# Flavobacterium johnsoniae ppk (Polyphosphate kinase)

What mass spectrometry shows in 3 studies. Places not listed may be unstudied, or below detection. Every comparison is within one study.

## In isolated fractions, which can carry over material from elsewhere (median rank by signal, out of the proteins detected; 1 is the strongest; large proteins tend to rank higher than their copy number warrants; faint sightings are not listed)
• cultured cells, soluble fraction | #220 of 2400 (1 study)
• cultured cells, outer membrane | #200 of 1800 (1 study)
• cultured cells, membranes | #370 of 1700 (2 studies, 360 to 370)